== BSPH1, Binder of sperm protein homolog 1 in Homo sapiens ==

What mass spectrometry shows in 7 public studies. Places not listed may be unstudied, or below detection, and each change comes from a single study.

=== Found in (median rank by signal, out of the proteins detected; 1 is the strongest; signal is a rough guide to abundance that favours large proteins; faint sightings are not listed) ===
- seminal plasma — no. 220 of 780 (1 study)
- semen — no. 320 of 1300 (2 studies, 300 to 330)
- sperm — no. 1400 of 4500 (6 studies, 390 to 3400)